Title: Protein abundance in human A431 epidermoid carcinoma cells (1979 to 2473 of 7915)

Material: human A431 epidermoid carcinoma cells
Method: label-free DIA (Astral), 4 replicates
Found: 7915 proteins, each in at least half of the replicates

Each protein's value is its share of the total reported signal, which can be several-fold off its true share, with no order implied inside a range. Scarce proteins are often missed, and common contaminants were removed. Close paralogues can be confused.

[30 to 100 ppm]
AAGAB
AAMP
AASDHPPT
ABHD10
ABHD11
ACIN1
ACO1
ACOT13
ACSS2
ACYP1
ADAM10
ADI1
ADISSP
ADPRS
AGK
AGTRAP
AKAP8
ALDH1B1
ALDH3A2
ALG1
ANAPC7
ANKMY2
AP3S1
APOL2
APRT
ARFIP1
ARHGEF2
ARIH1
ARMC10
ASPH
ATP6AP1
ATP6V0A1
ATP6V0D1
ATRX
AUP1
BAIAP2L1
BAZ1B
BCAS2
BCAT1
BCAT2
BCL10
BRI3BP
BROX
BST2
BTAF1
C11orf68
C9orf78
CAB39L
CAST
CBS
CC2D1A
CCDC50
CCDC9B
CD276
CD2BP2
CDIPT
CDK4
CDK6
CELF2
CERS2
CFDP1
CHERP
CHP1
CISD2
CLPX
CLTB
CMSS1
CNOT10
COA3
COL17A1
COPS7A
COPS8
CORO7
COX20
COX6B1
COX7A2
CPSF2
CREG1
CRK
CTBP1
CTSB
CUL4A
CUL4B
CWC15
CYFIP1
DARS2
DBI
DBR1
DCPS
DCUN1D1
DDRGK1
DDX20
DDX23
DDX52
DDX56
DHFR
DHRS7
DHX35
DIMT1
DIP2B
DIS3
DLG5
DMAC2
DNTTIP2
DPM1
DRG2
DTD1
DYNLL1
DYNLRB2/DYNLRB1
ECPAS
EMC2
EML2
ENO2
ENSA
EPS8
ERGIC1
EXOC1
EXOC4
EXOSC1
EXOSC2
EXOSC6
EXOSC8
FAM120A
FAM98A
FAR1
FBXO22
FKBP5
FKBP9
FMR1
FUCA2
GAA
GABARAP
GALNT3
GALNT7
GBP4
GBP6
GCSH
GDA
GDI1
GEMIN4
GFM2
GGH
GIPC2
GLMN
GMFB
GMPPB
GNAS
GNPNAT1
GNS
GOLGB1
GOLPH3
GPKOW
GRIPAP1
GRK2
GRWD1
GSDMD
GSK3A
GSK3B
GSTM3
GSTZ1
GTF2A2
GTF2E1
GTF2E2
GTF2F1
GYS1
H2BC12L
HBS1L
HCLS1
HEBP2
HERC4
HIP1R
HMGN4
HNRNPCL1/HNRNPCL3/HNRNPCL4
HNRNPLL
HOOK1
HP1BP3
HSDL2
HSP90AA4P
HSPA4L
ICAM1
IDE
IDH3B
IDI1
IFIT1
IGBP1
IGF2R
IK
IL18
IL1B
IL1RN
ILVBL
IMP4
INF2
IRF6
ITGA2
ITPA
IVD
IWS1
JUNB
KDM1A
KIF2A
KIF2C
KIFBP
KLC1
KPNA6
L1RE1
LAMB1
LAMB3
LAMC1
LAMTOR4
LARP4B
LAS1L
LIMS1/LIMS2
LIN7A/LIN7C
LIN7C
LMF2
LPCAT1
LRRFIP2
LRRK1
LSM12
LSM3
LZIC
LZTFL1
MAIP1
MANF
MAP7
MAPK3
MARCHF5
MARCKSL1
MEAK7
MED6
METTL5
MFAP1
MIA2
MLF2
MOB4
MRPL1
MRPL14
MRPL17
MRPL21
MRPL22
MRPL24
MRPL3
MRPL38
MRPL44
MRPL45
MRPL47
MRPL49
MRPL57
MRPL9
MRPS16
MRPS2
MRPS31
MRPS35
MTCH1
MTMR11
MTPAP
MTRR
MTX2
MYCBP2
MYO18A
NASP
NDC80
NDUFA5
NDUFA8
NDUFA9
NDUFB3
NDUFB6
NDUFC2
NDUFS4
NDUFS5
NDUFS8
NDUFV2
NENF
NFKB1
NHLRC2
NLE1
NMES1
NOL11
NOL6
NOL7
NOP14
NQO2
NRM
NT5C3A
NT5E
NUB1
NUBP1
NUDCD3
NUDT1
NUFIP2
NUP153
NUP160
NUP210
NUP58
NUP62
NUP85
NXF1
OCLN
ODF2
OGA
OGDH
OGT
OSBPL11
OTUD6B
OXA1L
P3H1
PAF1
PAIP2
PAPSS1
PAPSS2
PARN
PARP4
PARVA
PCCB
PCID2
PDE12
PDLIM7
PDS5A
PEA15
PEX3
PFKFB2
PHLDA2
PIGT
PIN4
PLAA
PLD1
PLSCR1
POLDIP3
POLR1D
POLRMT
POP1
PPIC
PPIL4
PPL
PPM1F
PPP1R10
PPP2R1B
PPT1
PRIM1
PRKCD
PRNP
PRRC1
PRRC2C
PSME3IP1
PTCD3
PTGES2
PTP4A2
PTPN2
PTRH2
PURB
PWP2
PYCR3
PYGB
QDPR
QKI
QTRT1
RAB34
RAB3B
RAB3GAP1
RAB43
RAB9A
RABGGTB
RAD21
RAE1
RANBP3
RAVER1
RB1
RBM10
RBM12
RBM22
RBM26
RBM4
RDH11
RELA
RER1
RFC4
RGS10
RIC8A
RIOX1
RNF213
RPE/RPEL1
RPIA
RPP30
RPRD1A
RRP15
RRP1B
RTF1
SAA2
SACM1L
SAFB2
SCAF4
SCARB1
SCFD1
SCRIB
SDF2
SEH1L
SEPTIN10
SFT2D2
SHTN1
SIGMAR1
SIN3A
SIPA1L1
SLC25A10
SLC25A12
SLC35F6
SLC38A2
SLC7A1
SLC9A1
SMAD2
SMAP1
SMARCB1
SMARCD2
SMARCE1
SMC6
SMNDC1
SMYD5
SNAP23
SNRPF
SON
SPATS2L
SRC
SRP19
SRPK1
STAG2
STK3
STT3B
STX4
STXBP3
SUGT1
SULT1A1
SUN2
SUPT4H1
SURF6
TATDN1
TAX1BP3
TBCE
THOC2
THOC6
THUMPD1
TIMMDC1
TMA16
TMBIM6
TMED4
TMEM167A
TMEM214
TMEM43
TMEM70
TMEM97
TOP2B
TOR1AIP1
TP53
TP63
TPD52L1
TPM2
TPX2
TRABD
TRIM33
TRIM47
TRMT1
TRMT112
TSPAN4
TSR1
TSTD1
TTC27
TTF2
TUBAL3
TWF2
TXNRD2
UBE2G2
UBE2H
UBLCP1
UBQLN2
UBR7
UCK2
UROD
USP10
USP15
USP39
UTP3
VPS25
WAPL
WASF2
WDR36
WDR77
WDR82
WNK1
XPOT
XRCC1
YES1
YIPF4
YLPM1
ZFP91
ZMAT2
ZNF622